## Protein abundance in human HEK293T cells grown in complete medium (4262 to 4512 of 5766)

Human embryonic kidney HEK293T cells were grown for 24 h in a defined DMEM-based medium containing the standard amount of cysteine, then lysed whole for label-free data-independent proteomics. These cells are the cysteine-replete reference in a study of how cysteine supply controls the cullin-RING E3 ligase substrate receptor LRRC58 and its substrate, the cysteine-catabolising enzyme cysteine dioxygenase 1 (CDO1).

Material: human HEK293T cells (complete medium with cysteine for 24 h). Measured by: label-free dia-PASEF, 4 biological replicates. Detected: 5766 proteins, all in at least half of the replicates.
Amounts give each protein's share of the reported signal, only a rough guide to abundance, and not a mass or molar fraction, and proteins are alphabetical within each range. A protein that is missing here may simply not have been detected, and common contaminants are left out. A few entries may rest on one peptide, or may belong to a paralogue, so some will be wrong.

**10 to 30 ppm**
  ABCC4, ATP-binding cassette sub-family C member 4
  ADAM9, Disintegrin and metalloproteinase domain-containing protein 9
  AKAP11, A-kinase anchor protein 11
  AMFR, E3 ubiquitin-protein ligase AMFR
  AP1M1, AP-1 complex subunit mu-1
  ARF6, ADP-ribosylation factor 6
  ARHGAP1, Rho GTPase-activating protein 1
  ARHGAP11A, Rho GTPase-activating protein 11A
  ARHGEF12, Rho guanine nucleotide exchange factor 12
  ARHGEF18, Rho guanine nucleotide exchange factor 18
  ARHGEF7, Rho guanine nucleotide exchange factor 7
  ARL1, ADP-ribosylation factor-like protein 1
  ASS1, Argininosuccinate synthase
  ATAD2, ATPase family AAA domain-containing protein 2
  ATF4, Cyclic AMP-dependent transcription factor ATF-4
  ATP6V0A2, V-type proton ATPase 116 kDa subunit a 2
  ATP6V1C1, V-type proton ATPase subunit C 1
  ATP7A, Copper-transporting ATPase 1
  AZI2, 5-azacytidine-induced protein 2
  BAG5, BAG family molecular chaperone regulator 5
  BANP, Protein BANP
  BAP1, Ubiquitin carboxyl-terminal hydrolase BAP1
  BAZ1A, Bromodomain adjacent to zinc finger domain protein 1A
  BCL11A, BCL11 transcription factor A
  BEX2, Protein BEX2
  BIRC6, Dual E2 ubiquitin-conjugating enzyme/E3 ubiquitin-protein ligase BIRC6
  BORCS5, BLOC-1-related complex subunit 5
  BPGM, Bisphosphoglycerate mutase
  BTN2A1, Butyrophilin subfamily 2 member A1
  BUB1, Mitotic checkpoint serine/threonine-protein kinase BUB1
  C16orf87, UPF0547 protein C16orf87
  CABLES1, CDK5 and ABL1 enzyme substrate 1
  CAMK1, Calcium/calmodulin-dependent protein kinase type 1
  CBFA2T2, Protein CBFA2T2
  CCDC8, Coiled-coil domain-containing protein 8
  CCSER2, Serine-rich coiled-coil domain-containing protein 2
  CDC42BPA, Serine/threonine-protein kinase MRCK alpha
  CDC42EP3, Cdc42 effector protein 3
  CDC45, Cell division control protein 45 homolog
  CDCA8, Borealin
  CDK9, Cyclin-dependent kinase 9
  CENPX, Centromere protein X
  CEP41, Centrosomal protein of 41 kDa
  CEP44, Centrosomal protein of 44 kDa
  CEP83, Centrosomal protein of 83 kDa
  CFAP20, Cilia- and flagella-associated protein 20
  CHAC2, Glutathione-specific gamma-glutamylcyclotransferase 2
  CINP, Cyclin-dependent kinase 2-interacting protein
  CKAP2L, Cytoskeleton-associated protein 2-like
  CLEC16A, Protein CLEC16A
  CLMN, Calmin
  CLPB, Mitochondrial disaggregase
  CNNM4, Metal transporter CNNM4
  CNOT10, CCR4-NOT transcription complex subunit 10
  CRYGD, Gamma-crystallin D
  CTBS, Di-N-acetylchitobiase
  CUEDC1, CUE domain-containing protein 1
  DCAF5, DDB1- and CUL4-associated factor 5
  DCBLD2, Discoidin, CUB and LCCL domain-containing protein 2
  DDHD1, Phospholipase DDHD1
  DHCR7, 7-dehydrocholesterol reductase
  DHX30, ATP-dependent RNA helicase DHX30
  DLG3, Disks large homolog 3
  DNAAF5, Dynein axonemal assembly factor 5
  DNAJC10, DnaJ homolog subfamily C member 10
  DOT1L, Histone-lysine N-methyltransferase, H3 lysine-79 specific
  DPYSL5, Dihydropyrimidinase-related protein 5
  DRG1, Developmentally-regulated GTP-binding protein 1
  ECPAS, Proteasome adapter and scaffold protein ECM29
  EGLN1, Egl nine homolog 1
  EIF2B2, Translation initiation factor eIF2B subunit beta
  ELAC2, Zinc phosphodiesterase ELAC protein 2
  ELF4, ETS-related transcription factor Elf-4
  EMC2, ER membrane protein complex subunit 2
  EMC7, Endoplasmic reticulum membrane protein complex subunit 7
  EPHB4, Ephrin type-B receptor 4
  EXOSC2, Exosome complex component RRP4
  FAHD2A, Oxaloacetate tautomerase FAHD2A, mitochondrial
  FAIM, Fas apoptotic inhibitory molecule 1
  FAM118B, Protein FAM118B
  FAM234A, Protein FAM234A
  FAM53C, Protein FAM53C
  FARP2, FERM, ARHGEF and pleckstrin domain-containing protein 2
  FBXO22, F-box only protein 22
  FIS1, Mitochondrial fission 1 protein
  FOXP2, Forkhead box protein P2
  FTO, Alpha-ketoglutarate-dependent dioxygenase FTO
  FYN, Tyrosine-protein kinase Fyn
  GGNBP2, Gametogenetin-binding protein 2
  GLMP, Glycosylated lysosomal membrane protein
  GMDS, GDP-mannose 4,6 dehydratase
  GNAI1, Guanine nucleotide-binding protein G(i) subunit alpha-1
  GNG10, Guanine nucleotide-binding protein G(I)/G(S)/G(O) subunit gamma-10
  GNG4, Guanine nucleotide-binding protein G(I)/G(S)/G(O) subunit gamma-4
  GOLGA7, Golgin subfamily A member 7
  GPS2, G protein pathway suppressor 2
  GSTK1, Glutathione S-transferase kappa 1
  GSTZ1, Maleylacetoacetate isomerase
  GTF2E2, Transcription initiation factor IIE subunit beta
  GYG2, Glycogenin-2
  HIGD1A, HIG1 domain family member 1A, mitochondrial
  HIP1R, Huntingtin-interacting protein 1-related protein
  HLCS, Biotin--protein ligase
  HMGXB4, HMG domain-containing protein 4
  HOMER2, Homer protein homolog 2
  IDH3B, Isocitrate dehydrogenase [NAD] subunit beta, mitochondrial
  IGF2BP2, Insulin-like growth factor 2 mRNA-binding protein 2
  ILVBL, 2-hydroxyacyl-CoA lyase 2
  IMPACT, Protein IMPACT
  ING4, Inhibitor of growth protein 4
  INPP5J, Phosphatidylinositol 4,5-bisphosphate 5-phosphatase A
  INSR, Insulin receptor
  INTS14, Integrator complex subunit 14
  IRS2, Insulin receptor substrate 2
  ITGA1, Integrin alpha-1
  ITM2B, Integral membrane protein 2B
  ITSN2, Intersectin-2
  IVD, Isovaleryl-CoA dehydrogenase, mitochondrial
  JMJD6, Bifunctional arginine demethylase and lysyl-hydroxylase JMJD6
  JTB, Protein JTB
  JUNB, Transcription factor JunB
  KDM2B, Lysine-specific demethylase 2B
  KDM6A, Lysine-specific demethylase 6A
  KIF5C, Kinesin heavy chain isoform 5C
  KRT18, Keratin, type I cytoskeletal 18
  LAMTOR2, Ragulator complex protein LAMTOR2
  LIMD2, LIM domain-containing protein 2
  LRCH2, Leucine-rich repeat and calponin homology domain-containing protein 2
  MAN1A1, Mannosyl-oligosaccharide 1,2-alpha-mannosidase IA
  MAPK14, Mitogen-activated protein kinase 14
  MARVELD2, MARVEL domain-containing protein 2
  MCCC2, Methylcrotonoyl-CoA carboxylase beta chain, mitochondrial
  MCL1, Induced myeloid leukemia cell differentiation protein Mcl-1
  MEF2A, Myocyte-specific enhancer factor 2A
  MLLT10, Protein AF-10
  MMP15, Matrix metalloproteinase-15
  MORN2, MORN repeat-containing protein 2
  MPP1, 55 kDa erythrocyte membrane protein
  MRPL24, Large ribosomal subunit protein uL24m
  MRPS11, Small ribosomal subunit protein uS11m
  NAA25, N-alpha-acetyltransferase 25, NatB auxiliary subunit
  NABP2/NABP1, SOSS complex subunit B1
  NACAD, NAC-alpha domain-containing protein 1
  NCAPH2, Condensin-2 complex subunit H2
  NCDN, Neurochondrin
  NCKAP1, Nck-associated protein 1
  NDUFA12, NADH dehydrogenase [ubiquinone] 1 alpha subcomplex subunit 12
  NDUFAF1, Complex I intermediate-associated protein 30, mitochondrial
  NFKB1, Nuclear factor NF-kappa-B p105 subunit
  NFRKB, Nuclear factor related to kappa-B-binding protein
  NHEJ1, Non-homologous end-joining factor 1
  NIT2, Omega-amidase NIT2
  NLN, Neurolysin, mitochondrial
  NUP210, Nuclear pore membrane glycoprotein 210
  NXT2, NTF2-related export protein 2
  PAAF1, Proteasomal ATPase-associated factor 1
  PAPOLG, Poly(A) polymerase gamma
  PAXIP1, PAX-interacting protein 1
  PCID2, PCI domain-containing protein 2
  PDCD2, Programmed cell death protein 2
  PDZD8, PDZ domain-containing protein 8
  PFKM, ATP-dependent 6-phosphofructokinase, muscle type
  PLCG1, 1-phosphatidylinositol 4,5-bisphosphate phosphodiesterase gamma-1
  POFUT1, GDP-fucose protein O-fucosyltransferase 1
  POLDIP2, Polymerase delta-interacting protein 2
  POLR3E, DNA-directed RNA polymerase III subunit RPC5
  POMK, Protein O-mannose kinase
  POU3F2, POU domain, class 3, transcription factor 2
  PPP1R12B, Protein phosphatase 1 regulatory subunit 12B
  PPP2R1B, Serine/threonine-protein phosphatase 2A 65 kDa regulatory subunit A beta isoform
  PRCP, Lysosomal Pro-X carboxypeptidase
  PROSER1, Proline and serine-rich protein 1
  PRPF39, Pre-mRNA-processing factor 39
  PRPSAP1, Phosphoribosyl pyrophosphate synthase-associated protein 1
  PTPRK, Receptor-type tyrosine-protein phosphatase kappa
  PTRH2, Peptidyl-tRNA hydrolase 2, mitochondrial
  PYGB, Glycogen phosphorylase, brain form
  PYURF, Protein preY, mitochondrial
  QNG1, Queuosine 5'-phosphate N-glycosylase/hydrolase
  RAP2B, Ras-related protein Rap-2b
  RCOR3, REST corepressor 3
  RETREG2, Reticulophagy regulator 2
  RFC3, Replication factor C subunit 3
  RFX7, DNA-binding protein RFX7
  RIC8A, Chaperone Ric-8A
  RINT1, RAD50-interacting protein 1
  RLIM, E3 ubiquitin-protein ligase RLIM
  RMDN3, Regulator of microtubule dynamics protein 3
  RNF138, E3 ubiquitin-protein ligase RNF138
  RNF168, E3 ubiquitin-protein ligase RNF168
  RRAGA, Ras-related GTP-binding protein A
  SAMD13, Sterile alpha motif domain-containing protein 13
  SARS2, Serine--tRNA ligase, mitochondrial
  SCCPDH, Saccharopine dehydrogenase-like oxidoreductase
  SCLY, Selenocysteine lyase
  SDC4, Syndecan-4
  SEH1L, Nucleoporin SEH1
  SERPINB6, Serpin B6
  SHC1, SHC-transforming protein 1
  SIX5, Homeobox protein SIX5
  SLC18B1, MFS-type transporter SLC18B1
  SLC35B2, Adenosine 3'-phospho 5'-phosphosulfate transporter 1
  SLC38A10, Solute carrier family 38 member 10
  SLC7A6, Y+L amino acid transporter 2
  SMARCAL1, SWI/SNF-related matrix-associated actin-dependent regulator of chromatin subfamily A-like protein 1
  SMCR8, Guanine nucleotide exchange protein SMCR8
  SMIM20, Small integral membrane protein 20
  SNF8, Vacuolar-sorting protein SNF8
  SNX11, Sorting nexin-11
  SOX2, Transcription factor SOX-2
  SPARC, SPARC
  SPRYD7, SPRY domain-containing protein 7
  SSH2, Protein phosphatase Slingshot homolog 2
  STAG1, Cohesin subunit SA-1
  STAT3, Signal transducer and activator of transcription 3
  STK11IP, Serine/threonine-protein kinase 11-interacting protein
  STX2, Syntaxin-2
  SUPT20H, Transcription factor SPT20 homolog
  SUPT7L, STAGA complex 65 subunit gamma
  SYNJ2BP, Synaptojanin-2-binding protein
  TBL3, Transducin beta-like protein 3
  TCEAL3, Transcription elongation factor A protein-like 3
  TGOLN2, Trans-Golgi network integral membrane protein 2
  THOC5, THO complex subunit 5
  TIGAR, Fructose-2,6-bisphosphatase TIGAR
  TLE5, TLE family member 5
  TMED1, Transmembrane emp24 domain-containing protein 1
  TNFRSF10B, Tumor necrosis factor receptor superfamily member 10B
  TOMM5, Mitochondrial import receptor subunit TOM5 homolog
  TRIOBP, TRIO and F-actin-binding protein
  TTC28, Tetratricopeptide repeat protein 28
  TTC32, Tetratricopeptide repeat protein 32
  TTC38, Tetratricopeptide repeat protein 38
  TTF1, Transcription termination factor 1
  TUSC1, Tumor suppressor candidate gene 1 protein
  TUT7, Terminal uridylyltransferase 7
  TWF2, Twinfilin-2
  UBE2H, Ubiquitin-conjugating enzyme E2 H
  UFL1, E3 UFM1-protein ligase 1
  UGDH, UDP-glucose 6-dehydrogenase
  USP24, Ubiquitin carboxyl-terminal hydrolase 24
  VMP1, Vacuole membrane protein 1
  WASF3, Actin-binding protein WASF3
  WDR6, tRNA (34-2'-O)-methyltransferase regulator WDR6
  XPC, DNA repair protein complementing XP-C cells
  YIPF3, Protein YIPF3
  YKT6, Synaptobrevin homolog YKT6
  ZBTB21, Zinc finger and BTB domain-containing protein 21
  ZFP64, Zinc finger protein 64
  ZNF131, Zinc finger protein 131
  ZNF684, Zinc finger protein 684